# GLS – glutaminase, Bos taurus

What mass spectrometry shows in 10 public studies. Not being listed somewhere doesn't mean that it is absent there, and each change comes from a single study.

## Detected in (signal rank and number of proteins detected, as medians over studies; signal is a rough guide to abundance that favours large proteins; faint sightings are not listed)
  arcuate nucleus: no. 520 of 4300 (1 study)
  cerebral cortex: no. 340 of 1200 (1 study)
  MDBK cells (Bos taurus with Caprine alphaherpesvirus 1): no. 700 of 3100 (1 study)
  MDBK cells: no. 800 of 3100 (1 study)
  kidney: no. 1500 of 5200 (1 study)
  corpus luteum: no. 910 of 1700 (1 study)
  cumulus cells: no. 1200 of 2100 (1 study)
  granulosa cells: no. 1800 of 4100 (1 study)
  anterior pituitary: no. 1700 of 3800 (1 study)
  testis: no. 2300 of 4400 (1 study)

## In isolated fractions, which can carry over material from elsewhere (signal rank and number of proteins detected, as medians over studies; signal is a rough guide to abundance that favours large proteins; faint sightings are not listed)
  heart, mitochondria: no. 460 of 3500 (1 study)

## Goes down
  estrous cycle day 8-12 vs day 5-7 — corpus luteum of German Fleckvieh dairy cows — 2.1x (n=8)